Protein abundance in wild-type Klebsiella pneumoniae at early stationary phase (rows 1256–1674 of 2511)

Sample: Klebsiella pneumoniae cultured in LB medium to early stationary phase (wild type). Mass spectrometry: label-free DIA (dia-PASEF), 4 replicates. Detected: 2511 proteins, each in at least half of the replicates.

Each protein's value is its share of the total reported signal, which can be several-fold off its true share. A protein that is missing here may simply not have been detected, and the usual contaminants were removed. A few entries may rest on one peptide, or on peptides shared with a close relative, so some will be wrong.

KPHS_44110 5-formyltetrahydrofolate cyclo-ligase	100 ppm
KPHS_52390 DUF1198 domain-containing protein	100 ppm
panZ PanD regulatory factor	100 ppm
KPHS_51140 Glutaredoxin	100 ppm
ubiC Chorismate pyruvate-lyase	100 ppm
KPHS_25680 diguanylate cyclase	100 ppm
KPHS_18260 Chromosome partition protein MukF	100 ppm
KPHS_09870 Glutathione S-transferase family protein	100 ppm
KPHS_49660 sn-glycerol-3-phosphate-binding periplasmic protein UgpB	100 ppm
KPHS_37780 Semialdehyde dehydrogenase NAD-binding domain-containing protein	100 ppm
KPHS_01680 Sugar phosphatase	100 ppm
cbiM Cobalt transport protein CbiM	100 ppm
djlA Co-chaperone protein DjlA	99 ppm
KPHS_38630 Cobalamin adenosyltransferase in ethanolamine utilization	99 ppm
KPHS_42580 Tetrapyrrole methylase domain-containing protein	99 ppm
KPHS_27010 ABC-type spermidine/putrescine transport protein	99 ppm
KPHS_39900 Bifunctional chorismate mutase/prephenate dehydratase	99 ppm
KPHS_36850 LysR family transcriptional regulator	98 ppm
KPHS_28850 NAD(P)-binding dehydrogenase	98 ppm
KPHS_02460 Aspartokinase	98 ppm
KPHS_43580 Outer membrane protein for export and assembly of type 1 fimbriae	98 ppm
ibpA Small heat shock protein IbpA	98 ppm
KPHS_35990 Mandelate racemase / muconate lactonizing enzyme	98 ppm
KPHS_31330 L-lactate dehydrogenase	98 ppm
KPHS_51110 Serine acetyltransferase	98 ppm
KPHS_16720 Glutamine ABC transporter periplasmic protein	97 ppm
epmA Elongation factor P--(R)-beta-lysine ligase	97 ppm
KPHS_03530 OrfB	97 ppm
KPHS_31500 Oxidase	97 ppm
KPHS_09100 peptidase Do	97 ppm
KPHS_43290 LacI transcriptional regulator	97 ppm
KPHS_26130 Sensory box/GGDEF family protein	97 ppm
KPHS_00240 Coproporphyrinogen-III oxidase	96 ppm
KPHS_42370 DNA-binding transcriptional activator FucR	96 ppm
KPHS_35300 Exodeoxyribonuclease I	96 ppm
KPHS_41230 AscBF operon repressor	96 ppm
KPHS_45580 Alcohol dehydrogenase	96 ppm
purE N5-carboxyaminoimidazole ribonucleotide mutase	95 ppm
wecC UDP-N-acetyl-D-mannosamine dehydrogenase	95 ppm
KPHS_32300 Transcriptional regulator	95 ppm
KPHS_32900 LysR family transcriptional regulator	95 ppm
KPHS_29700 N-ethylmaleimide reductase	95 ppm
KPHS_29030 ABC transporter periplasmic binding protein	94 ppm
KPHS_25210 DEOR transcriptional regulator	94 ppm
KPHS_43570 Periplasmic chaperone	94 ppm
KPHS_15550 Carboxylase	94 ppm
rlmL Ribosomal RNA large subunit methyltransferase K/L	94 ppm
KPHS_47650 Glutamate synthase small subunit	94 ppm
mepA Penicillin-insensitive murein endopeptidase	94 ppm
KPHS_20770 Scaffolding protein for murein-synthesising holoenzyme	94 ppm
KPHS_23230 Regulatory protein TetR	94 ppm
KPHS_13770 Inner membrane protein	94 ppm
KPHS_08750 ATP-dependent helicase	94 ppm
KPHS_15330 N-acetyl glucosamine specific PTS system components IIABC	93 ppm
KPHS_29350 Transcriptional regulator	93 ppm
KPHS_40810 ATP-binding component of transport system for glycine, betaine and proline	93 ppm
KPHS_14370 Ferrienterobactin receptor	93 ppm
KPHS_18120 Formate transporter	93 ppm
tilS tRNA(Ile)-lysidine synthase	93 ppm
KPHS_44580 dITP/XTP pyrophosphatase	93 ppm
lpxL Lipid A biosynthesis acyltransferase	93 ppm
KPHS_12300 Peptidyl-prolyl cis-trans isomerase	93 ppm
dut Deoxyuridine 5'-triphosphate nucleotidohydrolase	92 ppm
KPHS_38440 Dyp-type peroxidase	92 ppm
KPHS_43330 Translocation protein TolB	92 ppm
KPHS_06570 PTS permease	92 ppm
KPHS_08310 1,6-anhydro-N-acetylmuramyl-L-alanine amidase AmpD	92 ppm
KPHS_24480 3-oxoadipyl-CoA thiolase	92 ppm
nudJ Phosphatase NudJ	92 ppm
KPHS_34220 DUF2766 domain-containing protein	92 ppm
KPHS_46450 B3/B4 tRNA-binding domain-containing protein	91 ppm
KPHS_49820 Cell division protein FtsX	91 ppm
KPHS_11330 Cytochrome bo(3) ubiquinol oxidase subunit 1	91 ppm
KPHS_08620 ATP-binding component of a transport system	91 ppm
KPHS_49410 DNA-binding transcriptional repressor GlpR	91 ppm
cysH Phosphoadenosine 5'-phosphosulfate reductase	91 ppm
KPHS_46580 DUF1090 domain-containing protein	91 ppm
KPHS_02720 Hemolysin	91 ppm
KPHS_09460 DL-methionine transporter ATP-binding subunit	91 ppm
KPHS_48720 Bacterioferritin	91 ppm
KPHS_46990 UPF0306 protein KPHS_46990	90 ppm
KPHS_40250 Lysozyme	90 ppm
KPHS_31140 Regulatory protein TetR	90 ppm
lolB Outer-membrane lipoprotein LolB	90 ppm
KPHS_21890 DEOR-type transcriptional regulator	90 ppm
KPHS_51310 Heptosyl III transferase	90 ppm
KPHS_50620 Transmembrane protein	90 ppm
vapC Ribonuclease VapC	90 ppm
uvrC UvrABC system protein C	90 ppm
uxaB Altronate oxidoreductase	90 ppm
KPHS_02350 shikimate dehydrogenase (NADP(+))	90 ppm
KPHS_48330 DNA topoisomerase	90 ppm
purM Phosphoribosylformylglycinamidine cyclo-ligase	90 ppm
rihC Non-specific ribonucleoside hydrolase RihC	89 ppm
KPHS_38340 pyridoxal kinase	89 ppm
KPHS_13780 Inner membrane protein	89 ppm
KPHS_34500 HD/PDEase domain-containing protein	89 ppm
KPHS_38550 Ethanolamine ammonia-lyase reactivase	89 ppm
KPHS_14260 Short-chain dehydrogenase/reductase SDR	89 ppm
KPHS_06440 Uncharacterized protein	88 ppm
KPHS_45780 Glutathione-like synthetase	88 ppm
KPHS_14470 Enterobactin synthase subunit E	88 ppm
greB Transcription elongation factor GreB	88 ppm
KPHS_05010 Magnesium-transporting ATPase, P-type 1	88 ppm
KPHS_30970 Laccase domain-containing protein	88 ppm
KPHS_19160 Lysozyme inhibitor LprI N-terminal domain-containing protein	88 ppm
KPHS_24980 General substrate transporter	88 ppm
KPHS_p200040 Plasmid F resolvase-like protein	88 ppm
rimM Ribosome maturation factor RimM	88 ppm
KPHS_29450 Electron transport complex protein RnfC	88 ppm
KPHS_47730 peptidase Do	88 ppm
KPHS_43980 6-phospho-beta-glucosidase A	87 ppm
KPHS_05940 ABC-type multidrug transport system ATPase and permease component	87 ppm
KPHS_03550 Chaperone-modulator protein CbpM	87 ppm
KPHS_47580 Aerobic respiration control sensor protein	87 ppm
KPHS_01430 Amino acid/amine transport protein	87 ppm
sprT Protein SprT	87 ppm
cpxA Sensor histidine kinase CpxA	87 ppm
KPHS_23740 Enoyl-CoA hydratase-isomerase	86 ppm
KPHS_31200 ATP synthase subunit	86 ppm
KPHS_43130 Regulatory protein, GntR	86 ppm
KPHS_15270 2-octaprenyl-3-methyl-6-methoxy-1,4-benzoquinol hydroxylase	86 ppm
KPHS_09900 3-oxoacyl-(Acyl-carrier protein) reductase	86 ppm
KPHS_09930 Phospho-2-dehydro-3-deoxyheptonate aldolase	86 ppm
KPHS_01360 Glucose-1-phosphate thymidylyltransferase	86 ppm
rnb Exoribonuclease 2	86 ppm
kefC Glutathione-regulated potassium-efflux system protein KefC	86 ppm
KPHS_17780 Dehydrogenase, NAD(P)-binding protein	85 ppm
aroB 3-dehydroquinate synthase	85 ppm
lpxD UDP-3-O-(3-hydroxymyristoyl)glucosamine N-acyltransferase	85 ppm
cobD Cobalamin biosynthesis protein CobD	85 ppm
KPHS_38000 Tryptophan synthase subunit beta like protein	85 ppm
dgt Deoxyguanosinetriphosphate triphosphohydrolase	85 ppm
KPHS_04580 Translocation and assembly module subunit TamA	85 ppm
KPHS_08460 UPF0231 protein KPHS_08460	85 ppm
solA N-methyl-L-tryptophan oxidase	85 ppm
KPHS_33030 DNA-binding transcriptional activator TdcA	84 ppm
KPHS_20630 DinI-like protein	84 ppm
KPHS_18300 Chromosome segregation and condensation protein MukF	84 ppm
KPHS_21630 Anthranilate synthase component 1	84 ppm
KPHS_45460 S-transferase	84 ppm
mnmC tRNA 5-methylaminomethyl-2-thiouridine biosynthesis bifunctional protein MnmC	84 ppm
KPHS_49770 High-affinity branched-chain amino acid transporter periplasmic binding component	83 ppm
KPHS_21540 MarR-family bacterial regulatory protein	83 ppm
KPHS_50700 Transcriptional regulator	83 ppm
KPHS_08580 Glucose dehydrogenase	83 ppm
KPHS_50720 Kinase	83 ppm
menC o-succinylbenzoate synthase	83 ppm
KPHS_47530 Sugar-specific enzyme IIA component of PTS	83 ppm
KPHS_45450 Thioredoxin-like fold domain-containing protein	83 ppm
rsmF Ribosomal RNA small subunit methyltransferase F	83 ppm
KPHS_16680 Uncharacterized protein	83 ppm
mukE Chromosome partition protein MukE	83 ppm
ubiU Ubiquinone biosynthesis protein UbiU	82 ppm
cpoB Cell division coordinator CpoB	82 ppm
azoR FMN dependent NADH:quinone oxidoreductase	82 ppm
mutH DNA mismatch repair protein MutH	82 ppm
KPHS_11780 Lac repressor	82 ppm
KPHS_09600 Carbon-nitrogen hydrolase	82 ppm
maeA NAD-dependent malic enzyme	82 ppm
KPHS_35910 Two-compoent regulatory system response regulator	82 ppm
kefF Glutathione-regulated potassium-efflux system ancillary protein KefF	82 ppm
KPHS_18350 Enzyme	82 ppm
KPHS_50950 Valine--pyruvate transaminase	82 ppm
KPHS_51020 PTS system mannitol-specific EIICBA component	82 ppm
KPHS_05780 MerR family regulatory protein	82 ppm
slyX Protein SlyX	81 ppm
KPHS_46100 DNA-binding transcriptional activator EvgA	81 ppm
KPHS_36650 Multiphosphoryl transfer protein	81 ppm
KPHS_06870 Transcriptional regulator	81 ppm
fadA 3-ketoacyl-CoA thiolase	81 ppm
diaA DnaA initiator-associating protein DiaA	81 ppm
rlmN Dual-specificity RNA methyltransferase RlmN	81 ppm
KPHS_33790 Protease 2	80 ppm
purN Phosphoribosylglycinamide formyltransferase	80 ppm
rsgA Small ribosomal subunit biogenesis GTPase RsgA	80 ppm
KPHS_24920 Dimethyl sulfoxide reductase, major subunit	80 ppm
KPHS_45590 2,5-diketo-D-gluconate reductase A	80 ppm
KPHS_31250 Cysteine desulfurase activator complex subunit SufB	80 ppm
KPHS_02780 Aminotransferase	80 ppm
dapE Succinyl-diaminopimelate desuccinylase	80 ppm
KPHS_05880 DUF1778 domain-containing protein	79 ppm
ramR Transcriptional regulator RamR	79 ppm
KPHS_36580 Lysine transporter	79 ppm
KPHS_46170 Glycerol dehydratase small subunit	79 ppm
KPHS_21980 Peptide ABC transporter ATP-binding protein	79 ppm
KPHS_28360 Formate dehydrogenase-N alpha subunit	79 ppm
murE UDP-N-acetylmuramoyl-L-alanyl-D-glutamate--2,6-diaminopimelate ligase	79 ppm
trpB Tryptophan synthase beta chain	79 ppm
KPHS_31660 Translation initiation inhibitor	79 ppm
KPHS_18680 PET-family efflux transport protein	79 ppm
KPHS_47430 Intermembrane phospholipid transport system permease protein MlaE	78 ppm
KPHS_18790 FtsH protease modulator YccA	78 ppm
rsmB Ribosomal RNA small subunit methyltransferase B	78 ppm
KPHS_49300 Ferrous iron transport protein A	78 ppm
KPHS_02650 Diacylglycerol kinase	78 ppm
KPHS_21690 Corrinoid adenosyltransferase	78 ppm
KPHS_28990 Gamma-aminobutyraldehyde dehydrogenase	77 ppm
cobQ Cobyric acid synthase	77 ppm
KPHS_51330 Glycosyltransferase	77 ppm
KPHS_42050 histidine kinase	77 ppm
aas Bifunctional protein Aas	77 ppm
KPHS_23660 Oxidoreductase	77 ppm
KPHS_50680 Outer membrane lipoprotein	77 ppm
KPHS_21030 DNA topoisomerase III	77 ppm
KPHS_51070 L-lactate permease	77 ppm
KPHS_02040 PEP-dependent phosphotransferase enzyme III	77 ppm
KPHS_35750 Transmembrane protein	77 ppm
KPHS_16790 Transcriptional regulator MntR	76 ppm
KPHS_20560 CTP synthase (glutamine hydrolyzing)	76 ppm
KPHS_33380 ATP-dependent helicase	76 ppm
ispH 4-hydroxy-3-methylbut-2-enyl diphosphate reductase	76 ppm
KPHS_01710 Dienelactone hydrolase	76 ppm
KPHS_20940 nicotinamidase	76 ppm
hslO 33 kDa chaperonin	76 ppm
KPHS_43010 phosphoenolpyruvate--protein phosphotransferase	75 ppm
KPHS_51830 Glycoside hydrolase	75 ppm
zipA Cell division protein ZipA	75 ppm
KPHS_42750 Phosphate propanoyltransferase	75 ppm
KPHS_49190 NUDIX hydrolase	75 ppm
recR Recombination protein RecR	75 ppm
KPHS_24650 Malonyl CoA-acyl carrier protein transacylase	75 ppm
KPHS_04540 YtfJ family protein	75 ppm
KPHS_31880 Oligopeptide transporter ATP-binding component	75 ppm
KPHS_26260 Transcriptional regulator LysR	75 ppm
KPHS_07040 Right origin-binding protein	75 ppm
ilvA L-threonine dehydratase	75 ppm
KPHS_01670 Lysophospholipase L2	75 ppm
trpF Multifunctional fusion protein	75 ppm
KPHS_06350 4-hydroxyphenylacetate catabolism	75 ppm
KPHS_07120 Bifunctional aspartokinase/homoserine dehydrogenase	75 ppm
KPHS_43940 tRNA-modifying protein YgfZ	75 ppm
KPHS_34360 Amino-acid ABC transporter ATP-binding protein YecC	75 ppm
KPHS_15920 Aldose 1-epimerase	75 ppm
KPHS_12120 Copper-exporting P-type ATPase	74 ppm
wecB UDP-N-acetylglucosamine 2-epimerase	74 ppm
KPHS_42420 cysteine desulfurase	74 ppm
KPHS_37670 Histidine ABC transporter periplasmic substrate-binding protein	74 ppm
KPHS_49020 Cytosine deaminase	74 ppm
cysG Siroheme synthase	74 ppm
KPHS_52800 Ribonuclease P protein component	74 ppm
KPHS_21120 ABC transporter substrate-binding protein	74 ppm
ubiD 3-octaprenyl-4-hydroxybenzoate carboxy-lyase	74 ppm
KPHS_00920 Methylenetetrahydrofolate reductase	74 ppm
KPHS_31440 5-methyltetrahydropteroyltriglutamate-homocysteine methyltransferase	73 ppm
KPHS_25470 Multiple antibiotic resistance protein MarA	73 ppm
KPHS_09480 2,5-diketo-D-gluconate reductase B	73 ppm
KPHS_39280 2Fe-2S ferredoxin	73 ppm
gppA Guanosine-5'-triphosphate,3'-diphosphate pyrophosphatase	73 ppm
msrA Peptide methionine sulfoxide reductase MsrA	73 ppm
KPHS_50780 Major cold shock protein	73 ppm
hflD High frequency lysogenization protein HflD homolog	73 ppm
purT Formate-dependent phosphoribosylglycinamide formyltransferase	73 ppm
KPHS_29210 Ribosomal-protein-L7/L12-serine acetyltransferase	73 ppm
KPHS_00690 Superoxide dismutase	73 ppm
KPHS_47310 D-alanyl-D-alanine carboxypeptidase/endopeptidase	73 ppm
KPHS_00450 PTS family protein II component	72 ppm
KPHS_07720 DNA polymerase	72 ppm
trmL tRNA (cytidine(34)-2'-O)-methyltransferase	72 ppm
KPHS_13360 Uncharacterized protein	72 ppm
lplA Lipoate-protein ligase A	72 ppm
corA Magnesium transport protein CorA	72 ppm
KPHS_03060 Sodium:hydrogen antiporter	71 ppm
wecE dTDP-4-amino-4,6-dideoxygalactose transaminase	71 ppm
ribB 3,4-dihydroxy-2-butanone 4-phosphate synthase	71 ppm
KPHS_34080 VOC family protein	71 ppm
rhmA 2-keto-3-deoxy-L-rhamnonate aldolase	71 ppm
mrdA Peptidoglycan D,D-transpeptidase MrdA	71 ppm
KPHS_16250 Kinase inhibitor protein	71 ppm
purL Phosphoribosylformylglycinamidine synthase	71 ppm
KPHS_24130 Selenium delivery protein YdfZ	71 ppm
dcrB Inner membrane lipoprotein DcrB	70 ppm
KPHS_22290 Aldo/keto reductase family	70 ppm
KPHS_05630 HNH domain-containing protein	70 ppm
KPHS_27280 3-oxoacyl-[acyl-carrier-protein] synthase 2	70 ppm
KPHS_03600 DSBA oxidoreductase	70 ppm
KPHS_24930 DUF1161 domain-containing protein	70 ppm
leuB 3-isopropylmalate dehydrogenase	70 ppm
rhlE ATP-dependent RNA helicase RhlE	70 ppm
KPHS_39020 Inner membrane protein	70 ppm
KPHS_33140 TonB-dependent siderophore receptor	70 ppm
xylB Xylulose kinase	70 ppm
KPHS_49180 Penicillin-binding protein 1A	70 ppm
KPHS_04560 Polyamine export protein	70 ppm
KPHS_18340 Tat (Twin-arginine translocation) pathway signal sequence domain/peptidase M15 family protein	70 ppm
KPHS_06330 4-hydroxyphenylacetate catabolism	69 ppm
KPHS_19550 [ribosomal protein S5]-alanine N-acetyltransferase	69 ppm
lptC Lipopolysaccharide export system protein LptC	69 ppm
yqgF Putative pre-16S rRNA nuclease	69 ppm
KPHS_33520 Ribosomal RNA large subunit methyltransferase A	69 ppm
nusB Transcription antitermination protein NusB	69 ppm
KPHS_29520 Glutathionine S-transferase	69 ppm
gsk Guanosine-inosine kinase	69 ppm
KPHS_17220 Minor capsid protein H1 and H2, major capsid protein N	69 ppm
KPHS_44600 DUF2884 domain-containing protein	68 ppm
KPHS_35930 Probable lipid kinase YegS-like	68 ppm
KPHS_22740 Bacteriophage protein	68 ppm
KPHS_45430 Bifunctional glutathionylspermidine amidase/glutathionylspermidine synthetase	68 ppm
KPHS_34840 Type IV secretory pathway VirB10 component	68 ppm
rlmJ Ribosomal RNA large subunit methyltransferase J	68 ppm
KPHS_03070 LysR family transcriptional regulator	68 ppm
KPHS_28860 Regulator	68 ppm
crl Sigma factor-binding protein Crl	68 ppm
KPHS_21720 Peptidase S49 domain protein	67 ppm
KPHS_36070 Ribitol kinase	67 ppm
KPHS_52650 Lipoprotein	67 ppm
secF Protein-export membrane protein SecF	67 ppm
KPHS_10680 UPF0178 protein KPHS_10680	67 ppm
mug G/U mismatch-specific DNA glycosylase	67 ppm
leuA 2-isopropylmalate synthase	67 ppm
KPHS_32440 Periplasmic sugar-binding protein	67 ppm
KPHS_48990 DUF2559 family protein	67 ppm
rsd Regulator of sigma D	66 ppm
KPHS_31230 Cysteine desulfurase activator complex subunit SufD	66 ppm
KPHS_36500 Ribose/galactose/methyl galactoside import ATP-binding protein	66 ppm
KPHS_19330 Polymerase/histidinol phosphatase N-terminal domain-containing protein	66 ppm
KPHS_38950 6-phospho-beta-glucosidase	66 ppm
KPHS_04590 Autotransporter assembly complex protein TamB	66 ppm
pyrI Aspartate carbamoyltransferase regulatory chain	66 ppm
thiM Hydroxyethylthiazole kinase	66 ppm
KPHS_49050 Nitrite reductase small subunit	65 ppm
recF DNA replication and repair protein RecF	65 ppm
KPHS_11680 ABC transporter related protein	65 ppm
ubiX Flavin prenyltransferase UbiX	65 ppm
KPHS_31540 Putative phosphoenolpyruvate synthase regulatory protein	65 ppm
rihA Pyrimidine-specific ribonucleoside hydrolase RihA	65 ppm
KPHS_34670 High-molecular-weight nonribosomal peptide/polyketide synthetase 1 (HMWP1)	65 ppm
murB UDP-N-acetylenolpyruvoylglucosamine reductase	65 ppm
KPHS_42930 Protease 3	65 ppm
KPHS_51990 50S ribosomal protein L21	65 ppm
KPHS_42570 Cobalamin biosynthesis protein CbiG	65 ppm
KPHS_33840 Phosphogluconate dehydratase	64 ppm
rpoS RNA polymerase sigma factor RpoS	64 ppm
KPHS_42530 Tetrapyrrole methylase domain-containing protein	64 ppm
KPHS_45610 Radical SAM domain protein	64 ppm
KPHS_16900 Sugar-phosphatase	64 ppm
KPHS_38480 N-acetylmuramoyl-L-alanine amidase	64 ppm
KPHS_42870 threonine-phosphate decarboxylase	64 ppm
KPHS_40670 Phosphatase	64 ppm
secE Protein translocase subunit SecE	64 ppm
KPHS_38500 Transcriptional regulator EutR	64 ppm
KPHS_14100 ABC-type dipeptide transporter	64 ppm
KPHS_05970 LACI-type transcriptional regulator	64 ppm
KPHS_35800 Chaperone	63 ppm
KPHS_37900 UPF0115 protein KPHS_37900	63 ppm
KPHS_50230 Iron-containing alcohol dehydrogenase	63 ppm
KPHS_45690 Modulator of drug activity B	63 ppm
KPHS_52050 Acetyltransferase	63 ppm
KPHS_35200 4-oxalocrotonate tautomerase	63 ppm
KPHS_39520 histidine kinase	63 ppm
KPHS_42600 Tetrapyrrole methylase domain-containing protein	63 ppm
KPHS_35440 Glycosyl transferase, group 2	63 ppm
KPHS_01570 DNA 3'-5' helicase	63 ppm
KPHS_28770 L-asparagine permease	63 ppm
cysN Sulfate adenylyltransferase subunit 1	63 ppm
KPHS_16100 Regulatory protein MerR	62 ppm
KPHS_38570 Ethanolamine utilization enzyme	62 ppm
KPHS_52590 PTS system alpha-glucoside-specific EIICB component	62 ppm
hmp Flavohemoprotein	62 ppm
KPHS_31350 HlyD family secretion protein	62 ppm
KPHS_01120 2-component regulator	62 ppm
KPHS_43660 Multidrug resistance protein MdtN	62 ppm
KPHS_26240 Transcriptional regulator	62 ppm
KPHS_50710 Sugar phosphate isomerase/epimerase	62 ppm
rlmH Ribosomal RNA large subunit methyltransferase H	62 ppm
KPHS_43350 Acetyl-CoA acetyltransferase	62 ppm
KPHS_48980 protein adenylyltransferase	62 ppm
mutM Formamidopyrimidine-DNA glycosylase	62 ppm
KPHS_38120 Pyruvate decarboxylase	62 ppm
KPHS_46970 NADH dehydrogenase	62 ppm
KPHS_03450 Alkylphosphonate uptake protein in phosphonate metabolism	62 ppm
KPHS_33220 SpoVR family protein	62 ppm
KPHS_21370 Cell division modulator	62 ppm
KPHS_04120 N-acetylmuramoyl-L-alanine amidase	61 ppm
KPHS_21860 SUI1 domain-containing protein	61 ppm
KPHS_23600 Dicarboxylate transport domain-containing protein	61 ppm
KPHS_39270 Protein IscX	61 ppm
KPHS_22090 Phage shock protein PspA	61 ppm
speD S-adenosylmethionine decarboxylase proenzyme	61 ppm
KPHS_31870 ATP-binding protein of oligopeptide ABC transport system	61 ppm
KPHS_06170 Transposase	61 ppm
KPHS_03030 Redox-sensitive transcriptional activator SoxR	61 ppm
nqrD Na(+)-translocating NADH-quinone reductase subunit D	61 ppm
rcsC Sensor histidine kinase RcsC	61 ppm
KPHS_28090 DUF2543 family protein	61 ppm
KPHS_01580 50S ribosomal protein L15	61 ppm
KPHS_42490 ABC transporter ATP-binding protein	61 ppm
KPHS_05950 Membrane fusion protein family auxiliary transport protein	61 ppm
KPHS_11980 DNA polymerase III subunits gamma and tau	61 ppm
KPHS_43680 Outer membrane efflux protein MdtP	60 ppm
KPHS_37970 Lipoprotein	60 ppm
lsrG (4S)-4-hydroxy-5-phosphonooxypentane-2,3-dione isomerase	60 ppm
cyaY Iron-sulfur cluster assembly protein CyaY	60 ppm
pxpA 5-oxoprolinase subunit A	60 ppm
KPHS_32800 Nucleoprotein/polynucleotide-associated enzyme	60 ppm
KPHS_50480 Cellulose synthase	60 ppm
KPHS_38660 Carboxysome structural protein in ethanol utilization	60 ppm
queE 7-carboxy-7-deazaguanine synthase	60 ppm
KPHS_36990 O6-methylguanine-DNA methyltransferase, transcription activator/repressor	60 ppm
KPHS_50960 Electron transport protein Fe-S center	60 ppm
KPHS_19650 Large ribosomal RNA subunit accumulation protein YceD	60 ppm
KPHS_33710 Enzyme	60 ppm
KPHS_49540 Gluconokinase	59 ppm
KPHS_51960 Lipoprotein	59 ppm
KPHS_41770 Cytoplasmic protein	59 ppm
KPHS_42060 Glycerate kinase I	59 ppm
KPHS_p200100 Uncharacterized protein	59 ppm
KPHS_32040 Transcriptional regulator, AsnC family	59 ppm
KPHS_09340 VOC domain-containing protein	59 ppm
yihI Der GTPase-activating protein YihI	59 ppm
rnhA Ribonuclease H	59 ppm
KPHS_15520 Deoxyribodipyrimidine photolyase	59 ppm
KPHS_14930 DcuC family dicarboxylate transport protein	58 ppm
KPHS_51230 lipopolysaccharide heptosyltransferase II	58 ppm
menF Isochorismate synthase MenF	58 ppm
malT HTH-type transcriptional regulator MalT	58 ppm
wecF TDP-N-acetylfucosamine:lipid II N-acetylfucosaminyltransferase	58 ppm
rbfA Ribosome-binding factor A	58 ppm
gluQ Glutamyl-Q tRNA(Asp) synthetase	58 ppm